# Sulfotyrosine

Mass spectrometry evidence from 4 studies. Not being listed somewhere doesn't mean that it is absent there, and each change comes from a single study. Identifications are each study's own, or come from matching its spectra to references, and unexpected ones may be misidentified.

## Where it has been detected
* whole animal (Caenorhabditis elegans) — 1 study
* IMR-90 cells (Homo sapiens) — 1 study
* blood plasma (Mus musculus) — 1 study
* liver (Rattus norvegicus) — 1 study

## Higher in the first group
* fasting for 4 hours vs fed ad libitum — whole Caenorhabditis elegans worms — 1.8-fold (n=3)